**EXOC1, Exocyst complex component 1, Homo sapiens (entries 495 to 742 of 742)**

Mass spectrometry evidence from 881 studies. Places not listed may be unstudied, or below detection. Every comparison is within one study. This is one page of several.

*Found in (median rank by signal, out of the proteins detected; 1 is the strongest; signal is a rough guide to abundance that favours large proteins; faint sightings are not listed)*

- glioblastoma cells | rank 3500 of 7200 (3 studies, 1300 to 3500)
- Calu-3 cells | rank 3500 of 7400 (2 studies, 3500 to 3600)
- mature monocyte-derived dendritic cells (Homo sapiens with human herpesvirus 2) | rank 2500 of 3800 (1 study)
- SD-1 cells | rank 3100 of 5700 (1 study)
- LM3 cells | rank 3000 of 5300 (1 study)
- intermediate monocytes | rank 2600 of 4100 (1 study)
- liver | rank 3000 of 5100 (11 studies, middle half 2600 to 3500)
- JeKo-1 cells | rank 3100 of 5500 (1 study)
- SK-N-BE(2)-C cells | rank 2800 of 4700 (1 study)
- OCI-AML5 cells | rank 3200 of 5900 (1 study)
- occipital artery | rank 2700 of 4200 (1 study)
- skin tumor | rank 3300 of 6500 (1 study)
- HepG2 cells | rank 3700 of 7800 (11 studies, middle half 2700 to 4100)
- OCI-AML3 cells | rank 3200 of 6000 (1 study)
- exocrine pancreas parenchyma | rank 3200 of 5900 (1 study)
- leukemic stem/progenitor cells | rank 3700 of 7800 (1 study)
- colon mucosa | rank 2900 of 4900 (1 study)
- OCI-AML2 cells | rank 3000 of 5200 (2 studies, 2700 to 3400)
- A549 cells (Homo sapiens with Influenza A virus) | rank 3900 of 8600 (3 studies, 3100 to 4000)
- LGG275 astrocytoma cells | rank 3100 of 5300 (1 study)
- colorectal tumor | rank 3000 of 5100 (4 studies, 2200 to 3600)
- KMS-34 cells | rank 2900 of 4700 (1 study)
- pelvis | rank 3100 of 5400 (1 study)
- SIG-M5 cells | rank 3200 of 5800 (1 study)
- iPSC-derived cardiomyocytes | rank 3300 of 6200 (5 studies, 1400 to 4600)
- sperm | rank 3000 of 5000 (3 studies, 1400 to 3500)
- aortic smooth muscle cells | rank 3100 of 5300 (1 study)
- WaGa cells (Homo sapiens with Merkel cell polyomavirus) | rank 2800 of 4200 (1 study)
- PL-21 cells | rank 3300 of 5700 (1 study)
- AC16 cells | rank 3500 of 6500 (2 studies, 2900 to 4000)
- NIH:OVCAR-3 cells | rank 3000 of 4900 (1 study)
- mature monocyte-derived dendritic cells | rank 2700 of 3800 (1 study)
- prostate cancer cells | rank 4200 of 9600 (1 study)
- VL-17A cells | rank 3400 of 6100 (1 study)
- BE(2)-C cells | rank 3800 of 7400 (1 study)
- HEL92.1.7 cells | rank 3300 of 5800 (1 study)
- NCI-H292 cells | rank 3400 of 6000 (1 study)
- vertebra | rank 3300 of 5700 (1 study)
- colorectal adenoma | rank 3200 of 5200 (2 studies, 3000 to 3300)
- CD4+ CAR-T cells | rank 3100 of 5100 (1 study)
- EBC-1 cells | rank 3700 of 7100 (1 study)
- interventricular septum | rank 3300 of 5400 (1 study)
- EGI-1 cells | rank 3400 of 5800 (1 study)
- MEG-01 cells | rank 3800 of 7300 (2 studies, 3700 to 4000)
- pancreatic stroma | rank 3300 of 5300 (1 study)
- HSMM-C3 cells | rank 2900 of 4100 (1 study)
- T2 cells | rank 3100 of 4700 (1 study)
- LS174T cells | rank 3500 of 6000 (1 study)
- RPMI-8226 cells | rank 3600 of 6200 (2 studies, 2600 to 4500)
- pancreatic stellate cells | rank 2900 of 4200 (1 study)
- PEO1 cells | rank 3600 of 6300 (1 study)
- A549 cells (Homo sapiens with Influenza B virus) | rank 3400 of 5300 (1 study)
- A2780 cells | rank 4000 of 7600 (2 studies, 3200 to 4800)
- carotid atherosclerotic plaque | rank 3100 of 4400 (1 study)
- skull | rank 3300 of 5100 (1 study)
- OV231 cells | rank 4000 of 7200 (1 study)
- HCT-15 cells | rank 3400 of 5400 (1 study)
- DLD-1 cells | rank 3800 of 6600 (5 studies, 1900 to 4300)
- KURAMOCHI cells | rank 3400 of 5100 (1 study)
- A549-ACE2 cells (Homo sapiens with Severe acute respiratory syndrome-related coronavirus) | rank 3600 of 5700 (1 study)
- dentate gyrus | rank 3300 of 4900 (1 study)
- CD8+ CAR-T cells | rank 3800 of 6400 (1 study)
- ES-2 cells | rank 3300 of 4800 (1 study)
- CaOV3 cells | rank 3400 of 5000 (1 study)
- OVSAHO cells | rank 3400 of 5000 (1 study)
- NT2-D1 cells | rank 3400 of 5000 (1 study)
- DU145 cells | rank 3800 of 6000 (1 study)
- HMC3 cells | rank 4400 of 8100 (2 studies, 3900 to 4900)
- CD4+CCR6- T cells | rank 3500 of 5000 (1 study)
- A549 cells (Homo sapiens with Human adenovirus C serotype 5) | rank 3700 of 5600 (1 study)
- germinal vesicle oocytes | rank 3900 of 6000 (1 study)
- RS4;11 cells | rank 3800 of 5800 (1 study)
- pluripotent stem cells | rank 3800 of 5600 (1 study)
- OPM-2 cells | rank 4500 of 8100 (1 study)
- SKOV3-IP1 cells | rank 4200 of 6300 (1 study)
- choroid plexus organoids | rank 4400 of 6300 (1 study)
- CD4+ T cells | rank 4800 of 7700 (2 studies, 4500 to 5100)
- LP-1 cells | rank 5500 of 8100 (1 study)

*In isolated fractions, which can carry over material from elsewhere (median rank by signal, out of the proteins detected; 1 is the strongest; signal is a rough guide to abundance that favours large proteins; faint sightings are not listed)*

- cerebral cortex, synaptoneurosomes | rank 560 of 5400 (1 study)
- fibroblasts, organelles | rank 710 of 6700 (1 study)
- fibroblasts, organelles (Homo sapiens with Murine respirovirus) | rank 720 of 6700 (1 study)
- plasma cells, cell surface | rank 580 of 3500 (1 study)
- DOK cells, migrasomes | rank 570 of 2300 (1 study)
- Jurkat cells, extracellular vesicles | rank 810 of 4100 (2 studies, 510 to 1100)
- PC-3 cells, membranes | rank 860 of 4600 (1 study)
- K562 cells, NP-40-soluble fraction | rank 970 of 5400 (1 study)
- iPSC-derived cortical neurons, insoluble fraction | rank 800 of 3200 (1 study)
- fetal cortex cerebroids, insoluble extracellular matrix fraction | rank 720 of 2500 (1 study)
- Expi293F cells, extracellular vesicles | rank 780 of 2900 (1 study)
- spinal cord, synaptoneurosomes | rank 1100 of 5500 (1 study)
- SHEP21N cells, membranes | rank 850 of 3200 (1 study)
- glioblastoma cells, mitochondria-associated membranes | rank 1400 of 7500 (1 study)
- fibroblasts, nucleus | rank 1300 of 6600 (1 study)
- fibroblasts, nucleus (Homo sapiens with Murine respirovirus) | rank 1400 of 6600 (1 study)
- Huh7 cells, cytoplasm | rank 1300 of 5700 (1 study)
- cerebral cortex, microvessels | rank 1400 of 6100 (1 study)
- HEK293T cells, extracellular vesicles | rank 1200 of 4200 (1 study)
- Huh7 cells, nucleus | rank 1300 of 4200 (1 study)
- IMR-90 cells, insoluble fraction | rank 1700 of 7300 (1 study)
- engineered vascular tissue, ECM-enriched extract (guanidine) | rank 2000 of 7800 (1 study)
- engineered vascular tissue, soluble extract | rank 2300 of 8100 (1 study)

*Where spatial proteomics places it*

- plasma membrane | MRC-5 cells, HFFF2 cells, fibroblasts, iNeurons
- cytosol, including cytoskeleton | HCC827 cells, NCI-H322 cells, U251 cells

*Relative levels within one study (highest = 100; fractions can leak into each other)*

- liver sinusoidal endothelial cells 100, hepatic stellate cells 85, Kupffer cells 22
- foreskin fibroblasts 100, induced pluripotent stem cells 45, embryoid bodies 45
- Kasumi-1 cells 100, HL-60 cells 71, MM6 cells 67, ME-1 cells 65, down to RS4;11 cells 26
- fractions of trophectoderm stem cells: extracellular vesicles 100, nanovesicles 57, whole 43
- RPE1 cells 100, HEK293T cells 78, U2OS cells 76, HCT116 cells 47
- SNU-182 cells 100, Hep3B cells 95, SNU-387 cells 94, PLC/PRF/5 cells 90, down to HuH-6 cells 41
- HPAC cells 100, Panc 10.05 cells 78, AsPC-1 cells 75, SW1990 cells 66, down to MIA PaCa-2 cells 31
- SNU-182 cells 100, Hep3B cells 95, SNU-387 cells 93, PLC/PRF/5 cells 90, down to Huh-6 cells 41
- fractions of MDA-MB-231 cells: small extracellular vesicles 100, blebbisomes 93, motile vesicles 73, large extracellular vesicles 47

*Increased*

- human Calu-3 cells; SARS-CoV-2 infection (24 h) vs mock: 1.4× (n=3)
- human cerebral organoids derived from stem cells; day 70 vs day 0 of differentiation: 1.5× (n=4)
- human cerebral organoids derived from stem cells; day 120 vs day 0 of differentiation: 1.6× (n=4)
- primary chronic lymphocytic leukemia B cells from peripheral blood of patients, cultured ex vivo; 96 h after BCR stimulation vs before stimulation: 1.6× (n=6)
- 10-week cortical organoids differentiated from human induced pluripotent stem cells vs human induced pluripotent stem cells (UCLiOO017-A-1 line); cortical organoids (IDMA medium) vs undifferentiated iPSCs: 2.9× (n=3)
- 10-week cortical organoids differentiated from human induced pluripotent stem cells vs human induced pluripotent stem cells (UCLiOO017-A-1 line); cortical organoids (BrainPhys medium) vs undifferentiated iPSCs: 2.4× (n=3)
- esophageal biopsies from humans; Barrett's esophagus vs normal esophagus: 1.8× (n=5)
- microdissected parenchymal regions of pancreas from pancreatic ductal adenocarcinoma patients; neoplastic parenchyma vs histologically healthy acinar parenchyma: 2× (n=9)
- extracellular vesicles from human HEK-293T cells; TSPAN3 overexpression vs CD63 overexpression: 1.7× (n=3)
- human HT-29 colorectal adenocarcinoma cells; 25 µM mitragynine (24 h) vs DMSO vehicle: 1.8× (n=5)
- human imBMEP-A immortalized bone marrow erythroid progenitor cells; day 7 vs day 0 of differentiation: 2.3× (n=8)
- human hiPSC-derived Ngn2-induced neurons vs human hiPSCs; Ngn2-induced neurons (18 days) vs hiPSCs: 3.3× (n=2)
- H9 human embryonic stem cells differentiating into induced neurons by NGN2 induction; day 4 vs day 0 of neuronal differentiation: 1.3× (n=2)
- H9 human embryonic stem cells differentiating into induced neurons by NGN2 induction; day 6 vs day 0 of neuronal differentiation: 1.4× (n=2)
- H9 human embryonic stem cells differentiating into induced neurons by NGN2 induction; day 8 vs day 0 of neuronal differentiation: 1.5× (n=2)
- H9 human embryonic stem cells differentiating into induced neurons by NGN2 induction; day 10 vs day 0 of neuronal differentiation: 1.4× (n=2)
- H9 human embryonic stem cells differentiating into induced neurons by NGN2 induction; day 12 vs day 0 of neuronal differentiation: 1.7× (n=2)
- human iPSC-derived cells carrying doxycycline-inducible NGN2, cultured feeder-free; day 7 of neuronal induction vs undifferentiated iPSCs: 2.5× (n=3)
- human iPSC-derived cells carrying doxycycline-inducible NGN2, cultured feeder-free; day 14 of neuronal induction vs undifferentiated iPSCs: 2.7× (n=3)
- human iPSC-derived cardiomyocytes; day 60 vs day 5 of maturation, wild type: 2× (n=3)
- human iPSC-derived cardiomyocytes; day 60 vs day 5 of maturation, cTnC D65A mutant: 1.7× (n=3)
- human iPSC-derived endothelial cells vs human induced pluripotent stem cells; iPSC-derived endothelial cells (day 21) vs undifferentiated iPSCs: 1.8× (n=3)
- human induced pluripotent stem cells differentiated into keratinocytes in culture; day 17 of differentiation vs day 0: 1.7× (n=5)
- human KOLF2.1J iPSCs differentiated into neurons in culture; day 3 of neuronal differentiation vs undifferentiated iPSCs: 1.7× (n=5)
- human KOLF2.1J iPSCs differentiated into neurons in culture; day 7 of neuronal differentiation vs undifferentiated iPSCs: 1.5× (n=5)
- human KOLF2.1J iPSCs differentiated into neurons in culture; day 10 of neuronal differentiation vs undifferentiated iPSCs: 1.7× (n=5)
- human KOLF2.1J iPSCs differentiated into neurons in culture; day 14 of neuronal differentiation vs undifferentiated iPSCs: 1.8× (n=5); this study has 2 more such comparisons
- human NGN3-inducible iPSC-derived neurons (NGN3m line) differentiated in culture; day 3 vs day 0 of doxycycline-induced NGN3 differentiation: 1.9× (n=3)
- human NGN3-inducible iPSC-derived neurons (NGN3m line) differentiated in culture; day 5 vs day 0 of doxycycline-induced NGN3 differentiation: 2.1× (n=3)
- immortalized human KM155C25 skeletal muscle satellite cells; differentiation day 4 (96 h) vs proliferating myoblasts (day -1): 1.3× (n=3)
- human LUHMES cells differentiated towards neurons in culture; day 15 of differentiation vs day 0, wild type: 2.1× (n=3)
- human MCF7 breast cancer cells; long-term estrogen-deprived (LTED) cells in their own estrogen-free medium vs parental cells in normal medium: 1.6× (n=3)
- human MCF7 breast cancer cells; long-term estrogen deprivation vs parental regular medium: 1.7× (n=3)
- human MDA-MB-231 breast cancer cells; palbociclib (7 days) vs DMSO, in serum-containing medium: 1.6× (n=2)
- human MDA-MB-231 breast cancer cells; palbociclib (7 days) vs DMSO, serum-free medium for the last 24 h: 1.6× (n=3)
- serum-free culture medium of human MDA-MB-231 breast cancer cells; palbociclib (7 days) vs DMSO: 1.3× (n=3)
- human MDA-MB-231 triple-negative breast cancer cells; radioresistant vs parental (radiosensitive): 1.8× (n=3)
- primary human myotubes differentiated in culture from skeletal muscle myoblasts in serum-free medium; IGF1 supplementation vs none, day 3 of differentiation: 2.8× (n=4)
- primary human myotubes differentiated in culture from skeletal muscle myoblasts in serum-free medium; IGF1 supplementation vs none, day 5 of differentiation: 2.4× (n=4)
- primary human myotubes differentiated in culture from skeletal muscle myoblasts in serum-free medium; IGF1 supplementation vs none, day 7 of differentiation: 1.8× (n=4)
- primary human myotubes differentiated in culture from skeletal muscle myoblasts in serum-free medium; IGF1 supplementation vs none, day 8 of differentiation: 1.5× (n=4); this study has 4 more such comparisons
- human OCI-AML3 acute myeloid leukemia cells with doxycycline-induced sgRNA expression; ALAS1 sgRNA vs scrambled sgRNA, 4 days after doxycycline: 1.6× (n=4)
- human ReNcell neural stem cells differentiated into neurons; day 8 vs day 0 of neuronal induction, 2D culture: 1.7× (n=2)
- human ReNcell neural stem cells differentiated into neurons; day 18 vs day 0 of neuronal induction, 2D culture: 1.7× (n=2)
- human ReNcell neural stem cells differentiated into neurons; day 8 vs day 0 of neuronal induction, 3D culture: 1.6× (n=2)
- human ReNcell neural stem cells differentiated into neurons; day 18 vs day 0 of neuronal induction, 3D culture: 1.8× (n=2)
- human THP-1 cells; Semliki Forest virus infection vs mock: 1.5× (n=4)

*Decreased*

- primary B cells isolated from human peripheral blood and cultured; EBV infection (28 days) vs uninfected: 1.3× (n=3)
- chromatin fraction of human BLaER1 cells; 24 h after induction vs uninduced, both DMSO vehicle: 1.7× (n=3)
- brain microvessels isolated from post-mortem human cortex; development group (neonates and infants) vs children and adults: 1.8× (n=10)
- human EW-1 Ewing sarcoma cells with doxycycline-inducible EWSR1-FLI1 shRNA; doxycycline-induced EWSR1-FLI1 knockdown vs untreated: 1.6× (n=3)
- human HCT116 colorectal cancer cells; BRG1 knockout after 8 months vs early time point: 1.4× (n=2)
- human induced pluripotent stem cells 201B7 vs human dermal fibroblasts HDF1388 in culture; iPSC 201B7 vs parental dermal fibroblasts: 2× (n=3)
- lysosomes isolated by Lyso-IP from human K562 CRISPRi cells (total lysosomal extract); ATP6V1E1 knockdown vs non-targeting control: 1.6× (n=3)
- human LNCaP prostate cancer cells vs human RWPE-1 benign prostate epithelial cells; LNCaP prostate cancer cells vs benign RWPE-1 cells, both in MEM: 1.6× (n=3)
- WHO grade I meningioma tumour tissue from patients; formalin-fixed paraffin-embedded vs fresh frozen preservation: 1.6× (n=8)
- human MHH-ES-1 Ewing sarcoma cells with doxycycline-inducible EWSR1-FLI1 shRNA; doxycycline-induced EWSR1-FLI1 knockdown vs untreated: 1.8× (n=3)
- extracellular vesicles secreted by human MOLM-14 acute myeloid leukemia cells; 10 nM crenolanib plus 50 nM HPI-1 vs DMSO control: 1.4× (n=3)
- human PANC-1 pancreatic carcinoma cells; vvDD-IL2 vaccinia virus infection vs mock: 1.5× (n=4)
- human PaTu-8902 pancreatic cancer cells; 500 nM brequinar (7 days) vs DMSO: 1.3× (n=3)
- human SEM B-cell acute lymphoblastic leukemia cells carrying an auxin-inducible degron on CTCF; CTCF degradation by IAA (48 h) vs untreated: 1.3× (n=3)
- human U-2 OS osteosarcoma cells; 32 °C vs 37 °C in non-silencing control cells: 1.5× (n=4)

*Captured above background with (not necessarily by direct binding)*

- anti-FLAG pull-downs from human BT-12 atypical teratoid rhabdoid tumor cells; 3xFLAG-AMBRA1 pull-down vs 3xFLAG alone: 2.1× (n=5)
- anti-AAK1 immunoprecipitates from human hTERT RPE1 cells; anti-AAK1 IP from wild-type vs AAK1 knockout cells: 4.1× (n=4)
- anti-FLAG pull-downs from human MDA-MB-231 cells; Flag-UBL3 pull-down vs Flag-UBL3 C113/114A mutant pull-down: 7.1× (n=3)
- anti-Flag pull-downs from human SW620 colorectal cancer cells; SLAP-Flag pull-down vs control pull-down: 3× (n=3)
- anti-gH immunoprecipitates from human TIME microvascular endothelial cells; anti-gH IP of cells with wild-type gO virions vs uninfected cells: quantified only in WT virions (n=3)
- streptavidin pull-downs from human U87MG glioma cells; surface-biotinylated capture vs control capture, hypoxia: 3.6× (n=3)

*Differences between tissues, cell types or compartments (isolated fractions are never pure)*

- Homo sapiens A549 cells; late vs early endosomes, infected without amphotericin B: 2× lower (n=3)
- extracellular vesicles isolated by density gradient from postmortem brain tissue of individuals with Alzheimer's disease; density fraction 4 (endo-lysosomal-enriched EVs) vs fraction 1 (plasma membrane-enriched EVs): 3× higher (n=8)
- Homo sapiens CD4+ T cells; nucleus vs cytosol, resting cells: 3.1× lower (n=3)
- Homo sapiens CD4+ T cells; membrane/organelle fraction vs cytosol, resting cells: 1.9× lower (n=3)
- Homo sapiens; fibroblasts vs iPSCs: 2.2× higher (n=3)
- Homo sapiens; foreskin fibroblasts vs H9 embryonic stem cells: 1.5× higher (n=3)
- Homo sapiens; foreskin fibroblasts vs HS980 embryonic stem cells: 1.6× higher (n=3)
- Homo sapiens; hepatic stellate cells vs hepatocytes: quantified only in Stellate cells (n=3)
- Homo sapiens; hSYN1::dTomato+ neurons vs SOX2::EGFP+ progenitors at day 40: 1.4× higher (n=3)
- Homo sapiens; subacromial bursa vs supraspinatus tendon: 1.8× lower (n=7)
- human SW480 colorectal cancer cells; small extracellular vesicles vs cell lysate: quantified only in SW480 sEV (n=3)
- human SW620 colorectal cancer cells; small extracellular vesicles vs cell lysate: quantified only in SW620 sEV (n=3)
- Homo sapiens trophectoderm stem cells; extracellular vesicles vs whole cell lysate: 2.4× higher (n=6)

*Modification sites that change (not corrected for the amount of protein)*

- S470 phosphorylation (Q9NV70): human 5637 bladder cancer cells; hypoxia and glucose deprivation vs normoxia and glucose-replete: 1.7× higher (n=3)
- S470 phosphorylation (Q9NV70): human 59M ovarian cancer cells; CT45 siRNA vs control siRNA, carboplatin: 1.5× higher (n=4)
- S470 phosphorylation (Q9NV70): human BL-2 Burkitt lymphoma cells; 30 min anti-IgM stimulation vs unstimulated, both with DMSO solvent: 1.7× lower (n=2)
- S470 phosphorylation (Q9NV70): washed blood platelets from healthy adult volunteers; CRP-XL (10 µg/ml, 5 min) vs resting: 2.6× lower (n=5)
- S470 phosphorylation (Q9NV70): human foreskin fibroblast HFF-1 cells; monkeypox virus infection (12 h) vs mock: 2.6× lower (n=5)
- S470 phosphorylation (Q9NV70): human foreskin fibroblast HFF-1 cells; monkeypox virus infection (24 h) vs mock: 2.4× lower (n=5)
- S470 phosphorylation (Q9NV70): human PANC-1 pancreatic carcinoma cells; vvDD-IL2 vaccinia virus infection vs mock: 2× lower (n=4)
- S470 phosphorylation (Q9NV70): human retinal pigment epithelial cells; okadaic acid vs untreated: 1.5× higher (n=3)
- S470 phosphorylation (Q9NV70): human RPE-1 retinal pigment epithelial cells; DYRK1A(WT)-SFB overexpression vs parental: 1.9× lower (n=4)
- S470 phosphorylation (Q9NV70): human RPE-1 retinal pigment epithelial cells; kinase-dead DYRK1A(K188R)-SFB vs wild-type DYRK1A-SFB overexpression: 1.6× higher (n=4)
- S470 phosphorylation (Q9NV70): human skin-derived mast cells cultured from skin; SCF (8 min) vs untreated: 4× lower (n=3)
- S470 phosphorylation (Q9NV70): human skin-derived mast cells cultured from foreskin tissue; SCF (8 min) vs untreated: 4× lower (n=3)
- S472 phosphorylation (Q9NV70): human 59M ovarian cancer cells; CT45 siRNA vs control siRNA, carboplatin: quantified only in siCtrl carboplatin (n=4)
- S472 phosphorylation (Q9NV70): washed blood platelets from healthy adult volunteers; CRP-XL (10 µg/ml, 5 min) vs resting: 1.9× lower (n=5)
- S472 phosphorylation (Q9NV70): human OVCAR5 ovarian cancer cells; cisplatin for 24 h vs untreated, V5-CT45 cells: 3× higher (n=4)
- S473 phosphorylation (Q9NV70): human BL-2 Burkitt lymphoma cells; 30 min anti-IgM stimulation vs unstimulated, both with DMSO solvent: 1.9× lower (n=2)
- S473 phosphorylation (Q9NV70): human NCI-H358 lung cancer cells; MRTX1257 (24 h) vs DMSO: 1.4× higher (n=4)
- S473 phosphorylation (Q9NV70): human Jurkat T cells; activation for 6 h vs unstimulated: 1.7× lower (n=3)
- S473 phosphorylation (Q9NV70): human OE19 oesophageal adenocarcinoma cells; lapatinib (24 h) vs DMSO: 1.5× higher (n=3)
- S473 phosphorylation (Q9NV70): human PANC-1 pancreatic carcinoma cells; vvDD-IL2 vaccinia virus infection vs mock: 2.1× lower (n=4)
- S473 phosphorylation (Q9NV70): human retinal pigment epithelial cells; okadaic acid vs untreated: 2× higher (n=3)
- S473 phosphorylation (Q9NV70): human RPE1 epithelial cells; DYRK1B-SFB overexpression (doxycycline, 36 h) vs DYRK1B control line: 1.7× lower (n=2)
- S473 phosphorylation (Q9NV70): human RPE-1 retinal pigment epithelial cells; DYRK1A(WT)-SFB overexpression vs parental: 1.8× lower (n=4)
- S473 phosphorylation (Q9NV70): human RPE-1 retinal pigment epithelial cells; kinase-dead DYRK1A(K188R)-SFB vs wild-type DYRK1A-SFB overexpression: 1.5× higher (n=4)
- S473 phosphorylation (Q9NV70): human pluripotent stem cells differentiating into cerebral organoids; 8 days vs 0 min of differentiation: 1.4× higher (n=4)
- S473 phosphorylation (Q9NV70): human SW837 colorectal cancer cells; MRTX1257 (72 h) vs DMSO: 1.8× higher (n=4)
- S482 phosphorylation (Q9NV70): human cardiac myocytes (HCM) in culture; 10% serum (10 min) vs untreated: 2.4× higher (n=4)
- S482 phosphorylation (Q9NV70): human RPE1 epithelial cells; DYRK1B-SFB overexpression (doxycycline, 36 h) vs DYRK1B control line: 1.6× lower (n=2)
- S487 phosphorylation (Q9NV70): human BL-2 Burkitt lymphoma cells; 30 min anti-IgM stimulation vs unstimulated, both with DMSO solvent: 1.3× higher (n=2)
- S487 phosphorylation (Q9NV70): human DLD-1 cells; 10% serum (10 min) vs untreated: 4.9× higher (n=4)
- S487 phosphorylation (Q9NV70): human ML-1 cells; 10% serum (10 min) vs untreated: 1.6× higher (n=4)
- S487 phosphorylation (Q9NV70): human PANC-1 pancreatic carcinoma cells; vvDD-IL2 vaccinia virus infection vs mock: 1.7× lower (n=4)
- S487 phosphorylation (Q9NV70): human SU-DHL-4 cells; additional 10% serum (10 min) vs untreated: 3.7× higher (n=4)
- S489 phosphorylation (Q9NV70): human SH-SY5Y neuroblastoma cells, serum-starved for 4 h; IGF-1 (10 nM, 15 min) vs unstimulated: 2× lower (n=6)
- S491 phosphorylation (Q9NV70): washed blood platelets from healthy adult volunteers; CRP-XL (10 µg/ml, 5 min) vs resting: 2× higher (n=5)
- S491 phosphorylation (Q9NV70): human DLD-1 cells; 10% serum (10 min) vs untreated: 69× lower (n=4)
- S491 phosphorylation (Q9NV70): human SH-SY5Y neuroblastoma cells, serum-starved for 4 h; insulin (10 nM, 15 min) vs unstimulated: 2.6× lower (n=5)
- S491 phosphorylation (Q9NV70): human SH-SY5Y neuroblastoma cells, serum-starved for 4 h; IGF-1 (10 nM, 15 min) vs unstimulated: 2.2× lower (n=6)
- S491 phosphorylation (Q9NV70): human SH-SY5Y neuroblastoma cells, serum-starved for 4 h; 1Ins analog (10 nM, 15 min) vs unstimulated: 2.3× lower (n=6)
- S499 phosphorylation (Q9NV70): human SH-SY5Y neuroblastoma cells, serum-starved for 4 h; IGF-1 (10 nM, 15 min) vs unstimulated: 1.6× lower (n=6)
- S499 phosphorylation (Q9NV70): human SH-SY5Y neuroblastoma cells, serum-starved for 4 h; 1Ins analog (10 nM, 15 min) vs unstimulated: 2.2× lower (n=6)
- S501 phosphorylation (Q9NV70): washed blood platelets from healthy adult volunteers; CRP-XL (10 µg/ml, 5 min) vs resting: 2.5× lower (n=5)
- S501 phosphorylation (Q9NV70): human cardiac myocytes (HCM) in culture; 10% serum (10 min) vs untreated: 2.1× lower (n=4)
- S501 phosphorylation (Q9NV70): FACS-sorted erythroid cells from in vitro differentiation of human CD34+ hematopoietic stem and progenitor cells; orthochromatic stage vs polychromatophilic stage: 1.8× higher (n=4)
- S501 phosphorylation (Q9NV70): human ML-1 cells; 10% serum (10 min) vs untreated: 1.9× lower (n=4)
- S501 phosphorylation (Q9NV70): human PANC-1 pancreatic carcinoma cells; vvDD-IL2 vaccinia virus infection vs mock: 2.6× lower (n=4)
- S501 phosphorylation (Q9NV70): human SH-SY5Y neuroblastoma cells, serum-starved for 4 h; IGF-1 (10 nM, 15 min) vs unstimulated: 1.6× lower (n=6)
- S501 phosphorylation (Q9NV70): human SH-SY5Y neuroblastoma cells, serum-starved for 4 h; 1Ins analog (10 nM, 15 min) vs unstimulated: 1.7× lower (n=6)
- S501 phosphorylation (Q9NV70): human SU-DHL-4 cells; additional 10% serum (10 min) vs untreated: 12× higher (n=4)
- T445 phosphorylation (Q9NV70): human BL-2 Burkitt lymphoma cells; 30 min anti-IgM stimulation vs unstimulated, both with DMSO solvent: 1.5× lower (n=2)
- T445 phosphorylation (Q9NV70): human D425 medulloblastoma cells; Prostetin (250 nM, 1 h) vs DMSO, both stimulated with bFGF: 2× lower (n=3)
- T471 phosphorylation (Q9NV70): human RPE-1 retinal pigment epithelial cells; DYRK1A(WT)-SFB overexpression vs parental: 1.9× lower (n=4)
- T471 phosphorylation (Q9NV70): human RPE-1 retinal pigment epithelial cells; kinase-dead DYRK1A(K188R)-SFB vs wild-type DYRK1A-SFB overexpression: 1.5× higher (n=4)
- T568 phosphorylation (Q9NV70): human cardiac myocytes (HCM) in culture; 10% serum (10 min) vs untreated: 1.8× higher (n=4)
- T568 phosphorylation (Q9NV70): human ML-1 cells; 10% serum (10 min) vs untreated: 1.6× higher (n=4)